**APPL2 (DCC-interacting protein 13-beta) in Homo sapiens [Q8NEU8] (entries 1 to 276 of 553)**

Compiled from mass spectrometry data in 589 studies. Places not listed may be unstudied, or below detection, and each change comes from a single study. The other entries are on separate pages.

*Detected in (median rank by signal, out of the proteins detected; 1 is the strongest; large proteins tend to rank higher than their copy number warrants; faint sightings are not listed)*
• LPS141 cells; #360 of 6600 (1 study)
• HFFF2 cells; #460 of 6700 (1 study)
• iPSC-derived midbrain progenitor cells; #470 of 6700 (1 study)
• osteoblasts; #520 of 7100 (1 study)
• LGG275 astrocytoma cells; #530 of 5300 (1 study)
• BJ-5ta cells; #670 of 6400 (1 study)
• platelets; #510 of 3300 (6 studies, 270 to 770)
• blood platelets; #480 of 2600 (4 studies, 210 to 690)
• mesangial cells; #800 of 6800 (1 study)
• head and neck squamous cell carcinoma tumor; #940 of 9200 (1 study)
• meibomian gland carcinoma cells; #610 of 3800 (1 study)
• fibroblasts (Homo sapiens with Murine respirovirus); #870 of 7300 (1 study)
• HFFF-TERT fibroblasts (Homo sapiens with human cytomegalovirus); #800 of 5800 (1 study)
• Tig120 fibroblasts; #660 of 3500 (1 study)
• HFFF-TERT fibroblasts; #940 of 6900 (2 studies, 890 to 990)
• HFFF-TERT fibroblasts (Homo sapiens with Vaccinia virus); #960 of 6900 (2 studies, 950 to 970)
• foreskin fibroblasts; #810 of 4900 (2 studies, 300 to 1300)
• skin fibroblasts; #730 of 3900 (8 studies, middle half 620 to 1200)
• bone marrow mesenchymal stem cells; #890 of 5500 (2 studies, 480 to 1300)
• dental pulp stem cells; #900 of 4400 (1 study)
• fibroblasts; #1000 of 5700 (6 studies, 600 to 3400)
• MRC-5 cells (Homo sapiens with Simian adenovirus Y25 with Severe acute respiratory syndrome coronavirus 2); #1100 of 5900 (1 study)
• kidney tubules; #1000 of 5000 (1 study)
• intestinal epithelial cell monolayers; #1100 of 5500 (1 study)
• dermal fibroblasts; #1100 of 5300 (10 studies, middle half 1000 to 1100)
• synovial fibroblasts; #1200 of 6000 (1 study)
• dermal interstitial fluid; #540 of 1300 (1 study)
• AsPC-1 cells; #980 of 4000 (3 studies, 650 to 1600)
• OVCAR-8 cells; #1200 of 6000 (1 study)
• retinal pigment epithelium; #1300 of 7100 (1 study)
• nasal epithelium ALI culture; #1100 of 4300 (1 study)
• TIG-3 cells; #1300 of 6700 (1 study)
• iPSC-derived retinal pigment epithelium; #1500 of 7600 (1 study)
• small airway; #880 of 2600 (1 study)
• colon goblet cells; #1400 of 6800 (1 study)
• fibroblasts (Homo sapiens with Human betaherpesvirus 5); #1400 of 6900 (1 study)
• sperm; #1200 of 4500 (6 studies, 420 to 2400)
• bone marrow stromal stem cells; #1000 of 3700 (1 study)
• MRC-5 cells; #1200 of 4700 (2 studies, 1100 to 1300)
• nasal epithelium ALI culture (Homo sapiens with Severe acute respiratory syndrome coronavirus 2); #1200 of 4300 (1 study)
• intestinal organoid monolayers (Homo sapiens with microbial community); #1400 of 6300 (1 study)
• QH cells; #1100 of 3500 (1 study)
• COR-L24 cells; #1700 of 8500 (1 study)
• testis; #1100 of 3900 (2 studies, 360 to 1900)
• iPSC-derived macrophages; #1600 of 7200 (2 studies, 1300 to 1800)
• pancreatic duct-like organoids; #1400 of 5200 (2 studies, 1300 to 1400)
• pleura; #1500 of 5500 (1 study)
• hTERT RPE-1 cells; #1700 of 7100 (3 studies, 1000 to 1700)
• lentoid bodies; #1800 of 8700 (1 study)
• IMR-32 cells; #1100 of 3200 (1 study)
• organotypic epidermis; #1600 of 6700 (1 study)
• medulloblastoma; #1800 of 7700 (2 studies, 1600 to 1900)
• olfactory bulb; #1100 of 3000 (2 studies, 1000 to 1200)
• gingival fibroblasts (Homo sapiens with Human alphaherpesvirus 1); #1500 of 5200 (1 study)
• HFF-1 cells (Homo sapiens with Human betaherpesvirus 5); #1400 of 5100 (1 study)
• honeycomb cyst airway; #1200 of 3500 (1 study)
• HFE145 cells; #1000 of 2400 (1 study)
• 1321N1 cells; #2100 of 11000 (1 study)
• HFF-1 cells (Homo sapiens with Monkeypox virus); #1100 of 3000 (1 study)
• bone marrow mesenchymal progenitor cells; #1200 of 3500 (1 study)
• BJ fibroblasts; #1000 of 2500 (1 study)
• SGBS preadipocytes; #1100 of 2600 (1 study)
• medulloblastoma tumor; #1900 of 8300 (1 study)
• LX-2 cells; #1800 of 7300 (2 studies)
• CHME3 cells; #1300 of 3800 (1 study)
• 1BR3-hTERT cells; #1800 of 7400 (1 study)
• monocyte-derived macrophages; #1600 of 5700 (3 studies, 1600 to 3400)
• A549-hACE2 cells; #1800 of 6700 (1 study)
• ARPE-19 cells; #1800 of 6600 (2 studies, 1300 to 2300)
• fibroblasts (Homo sapiens with human cytomegalovirus); #1800 of 6600 (1 study)
• cancer-associated fibroblasts; #1800 of 6700 (2 studies, 1300 to 2300)
• mammary epithelial and breast cancer cell lines; #1400 of 4300 (1 study)
• HFFF-TERT fibroblasts (Homo sapiens with Human betaherpesvirus 5); #1900 of 7000 (2 studies, 1500 to 2200)
• A549-hACE2 cells (Homo sapiens with Severe acute respiratory syndrome coronavirus 2); #1800 of 6700 (1 study)
• Ishikawa cells; #1700 of 5400 (2 studies, 1500 to 1800)
• HFF-1 cells; #1600 of 4700 (4 studies, 840 to 2800)
• granulosa cells; #1500 of 4000 (4 studies, 740 to 1600)
• kidney tubular epithelial cells; #2200 of 9200 (1 study)
• bone marrow mesenchymal stromal cells; #1600 of 4800 (2 studies, 1500 to 1700)
• GP2d cells; #1900 of 6700 (1 study)
• iPSC-derived neural cells; #2100 of 8300 (1 study)
• stratum corneum; #1400 of 3500 (1 study)
• iPSC-derived astrocytes (Homo sapiens with JC polyomavirus); #2100 of 7600 (1 study)
• giant cell tumor of bone cells; #2000 of 7000 (1 study)
• embryoid bodies; #2000 of 7200 (1 study)
• mesenchymal stem cells; #1900 of 6300 (3 studies, 1800 to 2000)
• brainstem; #1500 of 4000 (1 study)
• HMEC-1 cells; #1400 of 3300 (1 study)
• temporal cortex; #1700 of 4800 (2 studies, 1100 to 2300)
• iPSC-derived microglia; #2000 of 6500 (3 studies, 1700 to 2200)
• pancreatic tumor; #2200 of 8200 (2 studies, 1800 to 2700)
• ileum; #1500 of 3500 (1 study)
• synovial membrane; #2100 of 7000 (1 study)
• SK-N-SH cells; #1400 of 3300 (1 study)
• ovarian clear cell carcinoma cells; #2000 of 6100 (1 study)
• pancreas; #2000 of 6300 (2 studies, 1600 to 2400)
• exocrine pancreas; #1900 of 5800 (2 studies, 840 to 3000)
• SNU-387 cells; #2000 of 6300 (2 studies, 240 to 3800)
• white matter; #1900 of 5200 (2 studies, 1700 to 2000)
• air-liquid interface bronchial epithelial cultures (Homo sapiens with Rhinovirus C); #1100 of 1900 (1 study)
• SK-N-SH cells (Homo sapiens with West Nile virus); #1500 of 3200 (1 study)
• olfactory neuroepithelial cells; #1400 of 2900 (1 study)
• SKOV3-IP1 cells; #2100 of 6300 (1 study)
• differentiated neurons; #1500 of 3200 (1 study)
• HFE cells; #1100 of 1700 (1 study)
• osteosarcoma cells; #2200 of 7100 (1 study)
• Purkinje cells; #1500 of 3400 (1 study)
• transplanted colon organoids; #2100 of 6700 (1 study)
• HFFF2 cells (Homo sapiens with Human betaherpesvirus 5); #2200 of 6800 (1 study)
• VCaP cells; #2100 of 6300 (2 studies, 1800 to 2400)
• jejunal enterocytes; #2100 of 6200 (1 study)
• kidney cortex; #2100 of 6200 (1 study)
• kidney organoids; #1700 of 3800 (2 studies, 610 to 2700)
• meninges; #1500 of 3100 (1 study)
• cultured adipocytes; #2100 of 6000 (1 study)
• prefrontal cortex; #2500 of 8500 (1 study)
• exocrine pancreas parenchyma; #2100 of 5900 (1 study)
• SK-N-SH cells (Homo sapiens with Japanese encephalitis virus); #1500 of 3200 (1 study)
• colorectal cancer organoid cells; #1900 of 4700 (2 studies, 1300 to 2400)
• brain; #1900 of 4900 (4 studies, 950 to 2400)
• cerebellum; #1600 of 3500 (4 studies, 1400 to 1900)
• A375R cells; #2100 of 5600 (1 study)
• Caco-2 cells (Homo sapiens with Severe acute respiratory syndrome coronavirus 2); #2000 of 5100 (4 studies, 890 to 2800)
• HepaRG cells; #1400 of 2400 (1 study)
• skeletal muscle myotubes; #1600 of 3400 (2 studies, 1500 to 1800)
• colon mucosa; #1700 of 3700 (4 studies, 1700 to 1900)
• KM12SM cells; #2300 of 6700 (1 study)
• entorhinal cortex; #2000 of 4800 (1 study)
• bronchoalveolar lavage fluid; #1900 of 4600 (1 study)
• AC16 cells (Homo sapiens with Severe acute respiratory syndrome coronavirus 2); #1900 of 4400 (1 study)
• HCCLM3 cells; #2200 of 5800 (1 study)
• Ewing sarcoma cells; #2500 of 7300 (1 study)
• skin; #1900 of 4200 (6 studies, 1000 to 2600)
• glioblastoma tumor; #1600 of 3100 (1 study)
• melanoma; #2500 of 7400 (2 studies, 1200 to 3800)
• NCI-H1568 cells; #2500 of 7200 (1 study)
• aortic smooth muscle cells; #2100 of 5300 (1 study)
• rectal cancer; #1900 of 4000 (1 study)
• intestine; #1500 of 2600 (1 study)
• A549 cells (Homo sapiens with Severe acute respiratory syndrome coronavirus 2); #2300 of 6000 (2 studies, 1800 to 2800)
• enteroids; #2400 of 6300 (1 study)
• kidney; #2400 of 6400 (1 study)
• LNCaP AI cells; #2400 of 6700 (1 study)
• RPE1 cells; #2100 of 5100 (2 studies, 1600 to 2700)
• BT-20 cells; #2700 of 8100 (1 study)
• Calu-3 cells (Homo sapiens with Severe acute respiratory syndrome coronavirus 2); #2600 of 7400 (4 studies, 2200 to 3600)
• IMR-90 cells; #2600 of 7500 (1 study)
• pancreatic islets; #2300 of 5800 (2 studies, 2200 to 2500)
• hTERT-BJ-5ta fibroblasts; #1500 of 2300 (1 study)
• pancreatic neuroendocrine neoplasm; #2600 of 7000 (1 study)
• LM2 cells; #2600 of 7400 (1 study)
• TT cells; #2800 of 8100 (1 study)
• prostate cancer organoids; #2600 of 7100 (1 study)
• glioblastoma cells; #2600 of 7200 (3 studies, 2300 to 4300)
• WM239A cells; #2600 of 7200 (1 study)
• podocytes; #1700 of 2900 (1 study)
• induced neurons; #2800 of 7800 (2 studies, 2100 to 3400)
• differentiated neural progenitor cells; #2400 of 5900 (1 study)
• microglia; #2700 of 7200 (1 study)
• midbrain organoids; #2500 of 6300 (1 study)
• embryonic stem cells; #3100 of 9300 (2 studies, 2600 to 3600)
• kidney tubulointerstitium; #2600 of 6800 (1 study)
• peripheral blood mononuclear cells; #2500 of 6300 (3 studies, 880 to 2700)
• pancreatic stroma; #2400 of 5300 (1 study)
• KM12C cells; #2700 of 6800 (1 study)
• adipocytes; #2000 of 3700 (2 studies, 1500 to 2500)
• esophagus; #2500 of 5900 (2 studies, 2200 to 2800)
• cartilage chondrocytes; #1800 of 3100 (1 study)
• colorectal tumor; #2900 of 8000 (2 studies, 2800 to 3100)
• carotid atherosclerotic plaque; #2200 of 4400 (1 study)
• brown adipocytes; #1800 of 3100 (1 study)
• jejunal mucosa; #2700 of 6400 (1 study)
• Caco-2 cells; #2400 of 5200 (5 studies, 1000 to 3000)
• lung; #2600 of 5800 (3 studies, 2400 to 3800)
• prostate tumor orthograft (Homo sapiens with Mus musculus); #1800 of 3000 (1 study)
• K029A cells; #2800 of 6600 (1 study)
• iPSC-derived astrocytes; #2800 of 6800 (4 studies, 2000 to 3800)
• KGN cells; #2200 of 4100 (3 studies, 1600 to 2400)
• SK-N-SH cells (Homo sapiens with Severe acute respiratory syndrome coronavirus 2); #2300 of 4600 (1 study)
• stem cell-derived islets; #2300 of 4700 (1 study)
• frontal cortex; #2200 of 4100 (3 studies, 1900 to 3200)
• A549 cells (Homo sapiens with Simian adenovirus Y25 with Severe acute respiratory syndrome coronavirus 2); #2800 of 6400 (1 study)
• KM12L4a cells; #2600 of 5600 (1 study)
• PC-3 cells; #2800 of 6600 (8 studies, middle half 2500 to 3400)
• hepatocytes; #2100 of 3500 (1 study)
• Huh7 cells (Homo sapiens with MERS coronavirus); #2900 of 6900 (1 study)
• colorectal adenoma; #2500 of 5200 (2 studies, 2500 to 2600)
• dentate gyrus; #2400 of 4900 (1 study)
• valve interstitial cells; #3100 of 7600 (1 study)
• A549 cells (Homo sapiens with Influenza A virus); #3300 of 8600 (3 studies, 2500 to 4900)
• hepatocyte-like cells; #2000 of 3300 (1 study)
• pheochromocytoma cells; #2200 of 3600 (1 study)
• brainstem organoids; #2000 of 3000 (1 study)
• Hs 578T cells; #2700 of 5600 (2 studies, 1600 to 3800)
• iPSC-derived neuronal cells; #3200 of 7600 (1 study)
• LNCaP cells; #2800 of 6100 (6 studies, 2200 to 3400)
• skin-derived mast cells; #2300 of 4100 (1 study)
• medulla oblongata; #2000 of 2900 (1 study)
• myotubes; #2500 of 4800 (1 study)
• SH-SY5Y cells; #3300 of 8000 (10 studies, middle half 2800 to 3500)
• occipital artery; #2400 of 4200 (1 study)
• renal proximal tubular epithelial cells (Homo sapiens with BK polyomavirus); #3200 of 7500 (1 study)
• RPTEC/TERT1 cells; #2100 of 3300 (2 studies, 1800 to 2500)
• lung adenocarcinoma cells; #3100 of 7100 (2 studies, 3000 to 3200)
• skin organoid epidermis; #3100 of 7100 (1 study)
• tumor; #2900 of 6200 (1 study)
• LS180 cells; #3800 of 11000 (1 study)
• MCF7 and T47D cells; #3200 of 7400 (1 study)
• liver metastasis; #3100 of 7000 (1 study)
• articular chondrocytes; #3100 of 7200 (1 study)
• lung microvascular endothelial cells; #2500 of 4600 (1 study)
• hepatic stellate cells; #3000 of 6400 (1 study)
• cerebral organoids; #3100 of 7200 (4 studies, 2400 to 3300)
• frontal lobe; #2000 of 2900 (1 study)
• myoblasts; #2200 of 3400 (1 study)
• AC16 cells; #3000 of 6500 (2 studies, 2900 to 3200)
• aortic valve; #2300 of 3800 (1 study)
• premotor cortex; #2300 of 3700 (1 study)
• ovarian carcinoma; #2500 of 4400 (1 study)
• renal proximal tubular epithelial cells; #3300 of 7500 (1 study)
• myoblasts (Homo sapiens with Zika virus); #2200 of 3300 (1 study)
• SCC13 cells; #2500 of 4400 (1 study)
• KYSE-270 cells; #3500 of 8300 (1 study)
• cerebral cortex; #2900 of 5600 (3 studies, 2000 to 3400)
• LS1034 cells; #3400 of 7900 (1 study)
• patient-derived tumoroids; #3100 of 6600 (1 study)
• adrenal gland; #3200 of 6900 (2 studies, 2900 to 3500)
• nasal mucosa; #2400 of 4000 (1 study)
• colon; #2600 of 4400 (5 studies, 2100 to 3000)
• substantia nigra; #2800 of 5000 (2 studies, 2500 to 3000)
• ovarian tumor; #3300 of 7300 (3 studies, 3200 to 4600)
• blastocyst; #3000 of 5800 (1 study)
• middle temporal gyrus; #2200 of 3200 (1 study)
• luminal progenitor cells; #3000 of 5800 (1 study)
• Calu-3 cells; #3400 of 7400 (2 studies, 3100 to 3700)
• NCI-H292 cells; #3000 of 6000 (1 study)
• A-498 cells; #3400 of 7400 (1 study)
• MDA-MB-231 cells; #3200 of 6400 (13 studies, middle half 2800 to 4100)
• GAMG cells; #3300 of 7000 (2 studies, 3100 to 3500)
• A549 cells; #3400 of 7300 (17 studies, middle half 2700 to 3800)
• lung tumor; #3000 of 5800 (2 studies, 2400 to 3700)
• A549 cells (Homo sapiens with Influenza B virus); #2900 of 5300 (1 study)
• brain organoids (Homo sapiens with Oropouche virus); #2900 of 5200 (1 study)
• hippocampus; #2800 of 4700 (2 studies, 2600 to 2900)
• cardiac fibroblasts; #2500 of 3900 (1 study)
• olfactory mucosa; #2300 of 3300 (1 study)
• cardiac organoids; #3300 of 6600 (1 study)
• hepatic progenitor cells; #2400 of 3400 (1 study)
• anterior lens capsule; #3000 of 5500 (1 study)
• Huh7 cells (Homo sapiens with SARS coronavirus); #3300 of 6500 (1 study)
• perirhinal cortex; #2900 of 4900 (1 study)
• SK-OV-3 cells; #2800 of 4900 (2 studies, 2700 to 3000)
• CA1 region of hippocampus; #3000 of 5300 (1 study)
• HT-1080 cells; #3800 of 8500 (2 studies, 3300 to 4200)
• high-grade glioma; #2800 of 4600 (1 study)
• subcutaneous adipose tissue; #2800 of 4800 (2 studies, 2300 to 3400)
• HPNE cells; #2900 of 4900 (1 study)
• 22Rv1 cells; #3500 of 7000 (2 studies, 3300 to 3600)
• A549-ACE2 cells (Homo sapiens with Severe acute respiratory syndrome coronavirus 2); #3300 of 6300 (1 study)
• cervical squamous cell carcinoma cells; #3300 of 6300 (1 study)
• A549-ACE2 cells; #3300 of 6300 (1 study)
• EA.hy926 cells; #3700 of 7900 (2 studies, 3600 to 3800)
• A375 cells; #3200 of 5800 (9 studies, middle half 3000 to 3700)
• colon organoids; #3100 of 5400 (2 studies, 2200 to 4000)
• HAP1 cells; #3700 of 7600 (5 studies, 2900 to 4500)
• GSC456 glioblastoma stem cells; #3500 of 7000 (1 study)
• PNT1A cells; #3100 of 5300 (1 study)
• NB1 cells; #3900 of 8300 (2 studies, 3600 to 4200)
• brain microvascular endothelial cells; #3400 of 6300 (2 studies, 1900 to 4900)
• SK-MEL-2 cells; #3500 of 6600 (1 study)
• cholangiocytes; #3700 of 7500 (1 study)
• MFM223 and MDA-MB-231 cells; #3600 of 6900 (1 study)
• hippocampal graft (Homo sapiens with Mus musculus); #3800 of 7600 (1 study)
• HK-2 cells (Homo sapiens with Severe acute respiratory syndrome coronavirus 2); #2800 of 4300 (1 study)
• U-87 MG cells; #3800 of 7900 (2 studies, 3100 to 4600)
• breast tumor; #3000 of 4900 (3 studies, 2900 to 3000)